# coq-1 (COenzyme Q (Ubiquinone) biosynthesis), Caenorhabditis elegans

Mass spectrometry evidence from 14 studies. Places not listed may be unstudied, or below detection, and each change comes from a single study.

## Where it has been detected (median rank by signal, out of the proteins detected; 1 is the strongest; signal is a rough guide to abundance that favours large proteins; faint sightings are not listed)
- intestine  no. 1100 of 1800 (1 study)
- young adult  no. 2200 of 5200 (2 studies, 1500 to 2800)
- whole animal  no. 2200 of 5000 (3 studies, 2200 to 2300)
- whole body  no. 2700 of 5100 (3 studies, 2300 to 3100)
- whole organism  no. 2800 of 4700 (4 studies, 2300 to 3000)

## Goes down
- UV-B (60 mJ/cm2, 6 h) vs mock treatment — whole L1 larvae of Caenorhabditis elegans (wild type N2) — 1.7-fold (n=5)
- UV-B (60 mJ/cm2, 6 h) vs mock treatment — whole L1 larvae of Caenorhabditis elegans lin-52(n771) mutants — 1.7-fold (n=5)
- adult day 12 vs adult day 2, both control RNAi — whole adult Caenorhabditis elegans worms fed E. coli HT115 — 3.3-fold (n=5)

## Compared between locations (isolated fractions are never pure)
- gonad vs intestine, tissue pooled from five worms — Caenorhabditis elegans — 13-fold lower (n=4)